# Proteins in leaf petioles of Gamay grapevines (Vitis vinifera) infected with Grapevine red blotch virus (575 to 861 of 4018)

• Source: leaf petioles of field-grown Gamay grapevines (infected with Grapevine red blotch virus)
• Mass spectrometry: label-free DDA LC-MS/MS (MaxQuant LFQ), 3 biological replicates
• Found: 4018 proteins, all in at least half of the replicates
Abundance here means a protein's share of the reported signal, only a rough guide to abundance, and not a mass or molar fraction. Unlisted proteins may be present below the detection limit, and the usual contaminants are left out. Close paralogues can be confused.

rank	gene_name	accession	protein_name	amount (ppm)
575	VITISV_003070	A5CAJ7	Uridine 5'-monophosphate synthase	320
576	VIT_14s0006g00350	D7TSJ8	Glutamine synthetase	320
577	VIT_02s0025g01050	D7TVC2	UBC core domain-containing protein	320
578	VIT_15s0048g00900	D7U7S6	Proteasome subunit beta type	320
579	VIT_07s0151g01110	D7TDW8	Ribosome-recycling factor, chloroplastic	310
580	VITISV_016626	A5BIP5	MIR domain-containing protein	310
581	VIT_01s0011g01990	D7T9I4	Glycine cleavage system H protein	310
582	VIT_03s0038g02440	A5C6S4	HMA domain-containing protein	310
583	VIT_14s0066g01550	D7TWS2	aldehyde dehydrogenase (NAD(+))	310
584	VIT_02s0025g01000	D7TVB7	V-type proton ATPase subunit E	310
585	VIT_16s0039g02850	D7T7X8	Bifunctional inhibitor/plant lipid transfer protein/seed storage helical domain-containing protein	310
586	VIT_06s0004g01770	F6GU88	Alpha-L-arabinofuranosidase B arabinose-binding domain-containing protein	310
587	VIT_00s0211g00060	F6HCS7	oligopeptidase A	310
588	VIT_03s0063g02420	A5BFL3	Ras-related protein Rab7	310
589	VIT_03s0038g00720	F6I186	NADH dehydrogenase [ubiquinone] 1 beta subcomplex subunit 9	310
590	VIT_02s0025g04250	F6HUG3	Thaumatin-like protein	310
591	VIT_05s0051g00720	D7TS82	acetyl-CoA C-acyltransferase	300
592	VIT_14s0128g00050	D7U1W8	TPM domain-containing protein	300
593	VIT_15s0021g01420	D7SLZ5	Hyaluronan/mRNA-binding protein domain-containing protein	300
594	VIT_07s0005g04400	D7U379	Photosystem II reaction center Psb28 protein	300
595	VIT_04s0023g03020	F6GWP9	Serine protease EDA2	300
596	VIT_08s0032g01020	A5AFH3	MD-2-related lipid-recognition domain-containing protein	300
597	VITISV_001109	A5AQ98	glutathione transferase	300
598	VIT_13s0067g03060	D7T4B9	tRNA-binding domain-containing protein	300
599	VITISV_030014	A5BGW2	3-oxoacyl-[acyl-carrier-protein] synthase	300
600	VIT_14s0068g01280	D7SVJ2	V-type proton ATPase subunit C	300
601	VIT_14s0066g00140	F6HUS8	RRM domain-containing protein	300
602	VIT_06s0004g05480	F6GUX9	Eukaryotic translation initiation factor 3 subunit G	300
603	VIT_14s0083g00110	D7SMQ9	allene-oxide cyclase	300
604	VIT_18s0001g07130	F6H105	GEM-like 1	290
605	VITISV_033718	A5BUS2	Peptidase M20 dimerisation domain-containing protein	290
606	VITISV_014840	A5BUZ6	Ras-related protein RABH1b	290
607	VIT_02s0012g01250	F6HT95	Mitochondrial carnitine/acylcarnitine carrier-like protein	290
608	VIT_15s0021g00920	D7SM33	ATP synthase subunit delta', mitochondrial	290
609	VIT_18s0122g01020	D7UDC4	DUF3456 domain-containing protein	290
610	VIT_14s0068g02030	D7SVQ2	Mitochondrial import receptor subunit TOM20	290
611	VIT_00s1677g00010	D7T600	Peroxidase	290
612	VIT_09s0070g00310	D7U881	glucan endo-1,3-beta-D-glucosidase	290
613	VIT_03s0038g01930	A5BQN6	Peptidyl-prolyl cis-trans isomerase	290
614	VIT_18s0001g06580	F6H0Y2	Phytocyanin domain-containing protein	290
615	Rps5	D7TDS1	Uncharacterized protein	290
616	VIT_00s0429g00040	F6HJJ7	Peptidase A1 domain-containing protein	290
617	VIT_01s0011g06590	D7T8D6	Bifunctional inhibitor/plant lipid transfer protein/seed storage helical domain-containing protein	290
618	VIT_18s0001g05720	E0CRL1	14-3-3 domain-containing protein	290
619	VIT_06s0004g08260	F6GU72	Uncharacterized protein	290
620	VIT_17s0000g08410	D7SHS0	Peroxisomal membrane protein PEX14	290
621	VIT_18s0001g00360	F6H0C4	Phosphoprotein ECPP44	280
622	VITISV_013832	A5C9A4	DUF538 domain-containing protein	280
623	VIT_09s0002g02070	F6HY12	Protein FLX-like 3	280
624	VIT_19s0014g02890	E0CSM0	Thioredoxin domain-containing protein	280
625	VIT_04s0023g03190	D7SP13	Peptidyl-prolyl cis-trans isomerase	280
626	VIT_07s0005g02410	D7U2S0	Peptidyl-prolyl cis-trans isomerase	280
627	COX5b.1	D7U0W2	Cytochrome c oxidase subunit 5b-2, mitochondrial	280
628	VIT_12s0142g00180	F6HNZ3	Peroxisomal and mitochondrial division factor 2	280
629	VIT_18s0001g13230	E0CPF1	Beta-galactosidase	280
630	VIT_03s0038g04350	D7U4M5	Uncharacterized protein	280
631	VIT_07s0031g02480	D7SWF1	Beta-galactosidase	280
632	VIT_14s0060g02310	A5CBL0	Large ribosomal subunit protein eL22	280
633	VIT_13s0067g02700	D7T4E4	40S ribosomal protein S26	280
634	VIT_04s0023g00830	F6GX14	Calreticulin	280
635	VIT_12s0028g02020	A5BHJ0	HTH cro/C1-type domain-containing protein	280
636	VITISV_020300	A5AVX9	UDP-glucose 6-dehydrogenase	280
637	VIT_13s0019g00510	F6HN88	2-oxoglutarate dehydrogenase, mitochondrial	280
638	VIT_02s0025g04310	F6HUG9	Thaumatin-like protein	280
639	VIT_00s0415g00030	F6HCT7	Heat shock 70 kDa protein, mitochondrial	280
640	VIT_14s0030g00450	A5BCX3	Histone H2A	280
641	VIT_13s0019g00750	A5BLT1	Annexin D4	280
642	VIT_15s0046g02300	D7UCD0	Cysteine synthase	270
643	VIT_01s0026g00990	F6HPJ1	Pyruvate dehydrogenase E1 component subunit alpha	270
644	VIT_13s0067g01840	D7T4J5	Ferritin	270
645	VIT_19s0085g00260	A5B8K7	Sulfurtransferase	270
646	VIT_17s0000g08840	D7SHN0	Trans-2-enoyl-CoA reductase, mitochondrial	270
647	VIT_16s0050g00870	F6H6F0	C2 domain-containing protein	270
648	VIT_17s0000g02550	A5BLU3	HMG-Y-related protein A	270
649	VIT_07s0005g03980	F6HZN8	RRM domain-containing protein	270
650	VIT_19s0090g01320	D7T850	Cell division protein FtsZ-like 1, chloroplastic	270
651	VIT_17s0000g01240	F6GSW3	Gamma carbonic anhydrase-like 2, mitochondrial	270
652	VIT_09s0002g05950	D7U0V9	Cytochrome c domain-containing protein	270
653	atpF	Q0ZJ34	ATP synthase subunit b, chloroplastic	270
654	VIT_11s0016g00020	A5BZP4	Eukaryotic translation initiation factor 5A	270
655	VITISV_002505	F6HKZ2	DUF642 domain-containing protein	270
656	VIT_08s0007g07560	A5BTD4	glucan endo-1,3-beta-D-glucosidase	260
657	VIT_06s0004g05890	F6GUV6	Neutral ceramidase	260
658	VIT_08s0040g01760	F6HR30	31 kDa ribonucleoprotein, chloroplastic	260
659	VIT_05s0124g00360	D7U8V6	non-specific protein-tyrosine kinase	260
660	VIT_04s0008g05000	D7SUP9	Cytochrome b-c1 complex subunit 7	260
661	VIT_03s0038g02230	F6I109	Subtilisin-like protease SBT1.6	260
662	VITISV_043447	A5BW82	glucan endo-1,3-beta-D-glucosidase	260
663	VIT_06s0009g01670	F6H9Z6	FHA domain-containing protein	260
664	VIT_02s0012g01120	D7TTY4	Glycine cleavage system H protein	260
665	VIT_13s0019g02350	D7TLM6	Mitochondrial glycoprotein	260
666	VIT_04s0023g01300	D7SPI5	Xaa-Pro aminopeptidase	260
667	VIT_01s0011g03450	F6HEX2	Alpha-xylosidase 1	260
668	VITISV_021647	A5AT46	Serpin domain-containing protein	260
669	VITISV_043977	A5C9K8	Cytochrome b561 and DOMON domain-containing protein	260
670	VIT_19s0014g04760	F6H2H5	60S ribosomal protein L8	260
671	VIT_19s0014g03850	A5BX41	Cytochrome b6-f complex iron-sulfur subunit	260
672	VITISV_040077	A5B517	Methyltransferase	250
673	VIT_06s0004g01180	F6GUF3	Peroxidase	250
674	VIT_06s0009g00850	F6HAA8	Strictosidine synthase conserved region domain-containing protein	250
675	VIT_07s0031g02620	D7SWG4	Aspartic proteinase Asp1	250
676	VIT_08s0007g03620	D7TJ45	60S acidic ribosomal protein P2B	250
677	VIT_07s0005g00730	F6HZ64	Pectinesterase	250
678	VIT_03s0088g01290	F6HBJ7	inorganic diphosphatase	250
679	VIT_18s0001g00470	E0CQT6	L-ascorbate oxidase-like	250
680	VIT_17s0000g05730	D7SIF5	Uncharacterized protein	250
681	VIT_11s0016g00290	F6HGZ1	Pectinesterase	250
682	VITISV_011731	A5BL32	S-(hydroxymethyl)glutathione dehydrogenase	240
683	VIT_01s0011g03670	D7T937	Aspergillus nuclease S1	240
684	VIT_08s0007g06480	A5B0L5	Plastid lipid-associated protein/fibrillin conserved domain-containing protein	240
685	VIT_12s0142g00610	D7TMQ2	Citrate synthase	240
686	VIT_14s0030g02170	A5ALV6	EF-hand domain-containing protein	240
687	VIT_14s0006g01020	D7TSN8	RRM domain-containing protein	240
688	VIT_06s0004g07970	F6GUB7	Expansin	240
689	PFK	A5BPE1	ATP-dependent 6-phosphofructokinase	240
690	VIT_13s0019g03470	D7TMG2	Eukaryotic translation initiation factor 3 subunit F	240
691	VIT_17s0000g05720	F6GTA4	Uncharacterized protein	240
692	VIT_14s0060g01280	D7UA22	H+-pyrophosphatase	240
693	VIT_13s0019g02090	D7TLP9	Thylakoid lumenal 15 kDa protein 1, chloroplastic	240
694	VIT_09s0002g04680	F6HYG1	Heat shock 70 kDa protein 14	240
695	PsbP2	D7TLZ4	PsbP-like protein 1, chloroplastic	240
696	VITISV_016119	A5ATB7	Methylenetetrahydrofolate reductase	240
697	VIT_11s0052g00670	D7SQC6	HP domain-containing protein	240
698	VITISV_000390	A5CBU2	Uncharacterized protein	240
699	VIT_14s0128g00370	D7U1Z6	serine--tRNA ligase	240
700	VIT_07s0104g00510	A5AWW0	Chloroplast stem-loop binding protein of 41 kDa a, chloroplastic	230
701	K9K3M9	K9K3M9	Phosphotransferase	230
702	VIT_05s0020g03170	F6HDN6	Lipoxygenase	230
703	VITISV_044004	A5APC7	Serine carboxypeptidase-like 18	230
704	VIT_13s0074g00150	F6I5U2	Dihydrolipoamide acetyltransferase component of pyruvate dehydrogenase complex	230
705	VIT_13s0064g01240	D7T2Y1	60S ribosomal protein L31	230
706	VITISV_031358	A5C2V9	Germin-like protein	230
707	VIT_05s0077g00690	F6H710	Galactokinase	230
708	VIT_13s0139g00420	F6HVG8	Annexin D4	230
709	VIT_08s0007g06230	F6HLK8	Outer envelope pore protein 16-3, chloroplastic/mitochondrial	230
710	VIT_11s0052g00030	F6GXK2	K Homology domain-containing protein	230
711	VITISV_028800	A5AXQ8	DUF3700 domain-containing protein	230
712	VIT_15s0046g00360	A5AKV9	Aspartyl protease family protein 2	230
713	VIT_18s0001g06250	F6H0X2	Phospho-2-dehydro-3-deoxyheptonate aldolase	230
714	VIT_00s0225g00130	D7SYR7	Aminotransferase class I/classII large domain-containing protein	230
715	VIT_10s0116g00590	F6H7L2	Pectinesterase	230
716	VIT_00s0187g00170	A5BZU9	ER membrane protein complex subunit 3	230
717	VIT_19s0085g00600	D7T0U8	Glyceraldehyde-3-phosphate dehydrogenase	230
718	VITISV_042376	A5BAZ0	Ribosomal protein L3	220
719	VIT_17s0000g05030	F6GTE2	UDP-arabinopyranose mutase	220
720	VIT_03s0088g00960	D7T3K6	Uncharacterized protein	220
721	VIT_16s0098g01540	E0CV77	Thylakoid lumenal 17.4 kDa protein, chloroplastic	220
722	VIT_06s0004g04930	D7SKD8	Oxysterol-binding protein-related protein 3C	220
723	VITISV_030870	A5B479	Annexin	220
724	VIT_04s0008g02720	D7SU41	Uncharacterized protein	220
725	VIT_14s0006g01080	F6HSJ4	Protein kinase domain-containing protein	220
726	VIT_05s0077g02020	F6H6W4	soluble epoxide hydrolase	220
727	VIT_01s0010g03380	F6HG93	60S ribosomal protein L17-2	220
728	VITISV_000975	A5B2E7	4-coumarate--CoA ligase	220
729	VITISV_034657	A5B2B6	Thaumatin-like protein	220
730	VIT_14s0066g00250	F6HUT2	GDSL esterase/lipase	220
731	VIT_17s0000g05540	D7SIH5	Plasma membrane ATPase	220
732	VIT_14s0128g00480	D7U206	Eukaryotic translation initiation factor 3 subunit J	220
733	VIT_11s0016g00590	F6HGM6	Pectinesterase inhibitor domain-containing protein	220
734	VIT_19s0014g01640	E0CSB6	Malate dehydrogenase	210
735	VIT_13s0064g01430	D7T2W3	Small ribosomal subunit protein cS22	210
736	VIT_04s0008g03010	F6H2W4	aspartate--tRNA ligase	210
737	VIT_06s0080g00980	F6HHD0	Secoisolariciresinol dehydrogenase	210
738	VIT_15s0048g01410	F6I345	Synaptotagmin-5	210
739	VIT_01s0150g00590	D7TFN0	Uncharacterized protein	210
740	VIT_18s0076g00330	F6GYV2	BZIP domain-containing protein	210
741	VIT_04s0023g02050	D7SPB2	inorganic diphosphatase	210
742	VIT_01s0127g00720	D7TDF1	Carbonic anhydrase	210
743	VIT_08s0007g09010	D7THS4	S-formylglutathione hydrolase	210
744	VIT_11s0016g02910	D7TBE3	Acid phosphatase 1	210
745	VIT_17s0000g03990	F6GTJ2	Protein aspartic protease in guard cell 1	210
746	VIT_03s0091g00080	A5AY56	S-methyl-5-thioribose kinase	210
747	VIT_11s0016g03010	F6HGY0	glutamate carboxypeptidase II	210
748	VIT_18s0122g00890	D7UDD5	Dolichyl-diphosphooligosaccharide--protein glycosyltransferase subunit 1	210
749	VIT_11s0016g05320	D7TC15	Peroxidase	210
750	VIT_13s0019g05290	D7TM16	Acyl-CoA-binding domain-containing protein	210
751	VIT_00s0199g00170	F6GZ61	cysteine desulfurase	210
752	VIT_07s0005g05160	A5BEF3	AAA+ ATPase domain-containing protein	210
753	VIT_02s0025g03280	D7TVX5	Puromycin-sensitive aminopeptidase	210
754	VIT_11s0037g00070	D7U1A1	NADP-dependent glyceraldehyde-3-phosphate dehydrogenase	210
755	VIT_09s0002g02640	F6HY43	40S ribosomal protein S30	210
756	VIT_07s0005g01470	D7U2I5	Calcium-dependent phosphotriesterase superfamily protein	210
757	VIT_06s0004g06870	D7SJV2	ERBB-3 BINDING PROTEIN 1	210
758	VITISV_018410	A5AGM9	Elongation factor 1-alpha	210
759	VIT_19s0014g00160	A5C4U9	Chlorophyll a-b binding protein, chloroplastic	210
760	VIT_02s0025g00640	D7TV84	Reticulon-like protein	210
761	VIT_01s0011g04910	F6HFI0	Carboxypeptidase	210
762	VIT_02s0154g00040	D7TN08	Thylakoid lumenal protein TL20.3, chloroplastic	210
763	VIT_18s0001g15240	E0CQL6	Basic blue protein	210
764	VIT_08s0056g01420	F6HMM7	polyribonucleotide nucleotidyltransferase	210
765	VIT_14s0030g01720	F6HTT7	ChrR-like cupin domain-containing protein	210
766	VIT_18s0001g01080	F6H0E6	Thioredoxin-like fold domain-containing protein	210
767	VIT_05s0020g04900	D7T7A4	Ureidoglycolate hydrolase	210
768	VIT_07s0151g00200	F6HWJ0	Enoyl reductase (ER) domain-containing protein	210
769	VIT_06s0004g08150	A5BRL4	Trans-cinnamate 4-monooxygenase	200
770	VIT_17s0000g00920	F6I1W0	Glutamate decarboxylase	200
771	04A18_60	C5DB41	Uncharacterized protein	200
772	VIT_07s0151g00490	A5C501	NADH dehydrogenase [ubiquinone] iron-sulfur protein 4, mitochondrial	200
773	VIT_19s0014g00550	F6H1U2	TOM1-like protein 1	200
774	VIT_03s0038g02130	F6I111	Uncharacterized protein	200
775	VITISV_036372	A5BRX8	eRF1/Pelota-like N-terminal domain-containing protein	200
776	VITISV_002812	A5AKG7	Histone H2A	200
777	VIT_13s0019g04370	D7TM87	phosphoglucomutase (alpha-D-glucose-1,6-bisphosphate-dependent)	200
778	VIT_00s0399g00020	F6I7H9	Non-specific lipid-transfer protein	200
779	VIT_12s0035g00270	F6HK77	Ferredoxin	200
780	VIT_01s0150g00610	F6HJ97	DNA repair RAD52-like protein 2, chloroplastic	200
781	VIT_08s0040g02630	F6HQY1	Large ribosomal subunit protein uL23 N-terminal domain-containing protein	200
782	VIT_08s0007g06710	F6HLH5	Activator of 90 kDa heat shock protein ATPase-like 1	200
783	VIT_14s0068g01030	F6H425	Cytochrome b-c1 complex subunit Rieske, mitochondrial	200
784	VITISV_009551	A5BWH9	Mitochondrial phosphate carrier protein 3, mitochondrial	200
785	VITISV_041015	A5AKU0	PUM-HD domain-containing protein	200
786	VIT_02s0025g04560	F6HUI4	Amine oxidase	200
787	VIT_00s0371g00100	D7TRU0	Enoyl reductase (ER) domain-containing protein	200
788	VITISV_000433	F6HLF9	Dirigent protein	200
789	VIT_07s0104g00120	F6HQ78	Uncharacterized protein	200
790	VIT_04s0008g02850	D7SU52	Proteasome subunit beta type	200
791	VIT_07s0005g01840	D7U2L7	Patatin	200
792	VIT_01s0026g01340	F6HPH1	Glutathione S-transferase	200
793	VITISV_033628	A5AHI1	Fumarylacetoacetase	190
794	VIT_08s0032g00100	D7U8I3	SHSP domain-containing protein	190
795	VIT_09s0018g02110	D7T467	O-fucosyltransferase family protein	190
796	VIT_18s0001g07240	A5AX75	14-3-3 domain-containing protein	190
797	VITISV_019335	A5B426	Kynurenine formamidase	190
798	VIT_13s0067g03300	F6HC66	Leucine aminopeptidase	190
799	VIT_07s0031g00920	D7SVZ9	Uncharacterized protein	190
800	VIT_04s0008g02460	F6H3A8	Plasma membrane ATPase	190
801	VIT_09s0070g00050	D7U865	40S ribosomal protein S12	190
802	VITISV_003756	A5BZS5	FAD-binding PCMH-type domain-containing protein	190
803	VIT_05s0077g00410	D7SYF3	Stress-response A/B barrel domain-containing protein	190
804	VIT_13s0019g04410	D7TM83	Dolichyl-diphosphooligosaccharide--protein glycosyltransferase subunit 1	190
805	VIT_18s0001g08010	F6GZK7	PB1 domain-containing protein	190
806	VIT_17s0000g06270	F6GT74	malate dehydrogenase	190
807	VIT_19s0014g02840	E0CSL3	3-deoxy-manno-octulosonate cytidylyltransferase	190
808	VIT_02s0025g00340	D7TV61	monodehydroascorbate reductase (NADH)	190
809	VIT_04s0008g00490	A5AQ89	Profilin	190
810	VIT_19s0085g00820	F6H9U0	Inosine-5-monophosphate dehydrogenase	190
811	VIT_01s0011g00680	A5BGC5	40S ribosomal protein S19-3	190
812	VIT_04s0008g07070	D7SV75	Eukaryotic translation initiation factor 3 subunit B	190
813	VIT_16s0050g00880	F6H6E9	Uncharacterized protein	190
814	VIT_08s0058g01350	F6GXW5	Protein fatty acid export 3, chloroplastic	190
815	VIT_18s0001g00690	A5AJY2	glutathione transferase	190
816	VIT_11s0016g00830	D7TCD0	Methylthioribose-1-phosphate isomerase	190
817	CHIT3	P51614	Acidic endochitinase	190
818	VIT_16s0022g00640	F6HAU1	BAG family molecular chaperone regulator 7	190
819	VIT_14s0030g02020	D7TUK1	NADP-dependent oxidoreductase domain-containing protein	190
820	VIT_18s0041g00430	F6I407	Patellin-5	190
821	VIT_12s0057g01470	D7TDB5	Ras-related protein RABB1c	190
822	VIT_16s0013g00520	D7U755	GTP-binding protein YPTM2	190
823	VIT_14s0081g00700	A5B709	Peptidyl-prolyl cis-trans isomerase	190
824	VIT_07s0104g00420	D7TPC0	Dienelactone hydrolase domain-containing protein	190
825	VIT_10s0116g00210	A5BGG6	Plant UBX domain-containing protein 4	180
826	VIT_05s0020g04150	D7T744	GOLD domain-containing protein	180
827	VIT_01s0026g00570	D7TNN1	Bet v I/Major latex protein domain-containing protein	180
828	VIT_07s0031g00600	D7SVX4	RRM domain-containing protein	180
829	PIP1a	Q9LLM0	Plasma membrane aquaporin	180
830	VIT_17s0000g02260	D7SJC4	Aldose 1-epimerase	180
831	VIT_17s0000g02860	F6GTT4	Tr-type G domain-containing protein	180
832	VIT_05s0020g00750	D7T687	t-SNARE coiled-coil homology domain-containing protein	180
833	VIT_01s0010g03790	A5BM29	Nuclear transport factor 2 domain-containing protein	180
834	VIT_13s0067g02640	D7T4E7	Alpha-galactosidase	180
835	VIT_03s0063g02500	D7TQ10	Adenylyl cyclase-associated protein	180
836	VIT_06s0009g00810	F6HAB0	beta-glucosidase	180
837	VITISV_014431	A5AX18	Ras-related protein RHN1	180
838	VITISV_023861	A5ASS2	Thaumatin-like protein	180
839	VIT_11s0016g00220	D7TC79	glucan endo-1,3-beta-D-glucosidase	180
840	VIT_05s0077g02340	F6H6Y8	NADH dehydrogenase [ubiquinone] iron-sulfur protein 5	180
841	VIT_05s0077g01040	F6H725	Peptidyl-prolyl cis-trans isomerase	180
842	VIT_01s0127g00440	F6HHV7	ADP-ribosylation factor	180
843	VITISV_039788	A5AQJ6	GOLD domain-containing protein	180
844	VIT_17s0000g00980	D7SH25	60S ribosomal protein L7a	180
845	VIT_01s0137g00420	D7SME1	Proteasome subunit beta type	180
846	VIT_06s0004g03690	D7SKQ2	glutathione transferase	180
847	VIT_08s0007g03340	F6HKK9	Ribosomal protein	180
848	VITISV_036609	A5B9P5	Dienelactone hydrolase domain-containing protein	180
849	VIT_09s0002g01630	D7TZV6	Band 7 domain-containing protein	170
850	VIT_02s0025g03380	D7TVY3	Short-chain dehydrogenase TIC 32, chloroplastic	170
851	VIT_10s0003g03320	D7TK52	Uncharacterized protein	170
852	VIT_03s0038g02510	D7U543	glycerate dehydrogenase	170
853	VIT_15s0048g00420	D7U7W7	arginase	170
854	VIT_05s0020g02990	A5ASC2	40S ribosomal protein S16	170
855	VIT_08s0007g02350	A5ALF3	NDR1/HIN1-like protein 1	170
856	VIT_00s0252g00110	F6HS79	Alpha-carbonic anhydrase domain-containing protein	170
857	VIT_00s0131g00350	F6HB56	Annexin D4	170
858	VIT_07s0031g00980	D7SW04	Bifunctional aspartate aminotransferase and glutamate/aspartate-prephenate aminotransferase	170
859	pVvSPDS	D7TNQ7	spermidine synthase	170
860	VIT_19s0177g00320	F6H9B7	Chloroplastic lipocalin	170
861	VIT_08s0007g01040	F6HL41	NADP-dependent oxidoreductase domain-containing protein	170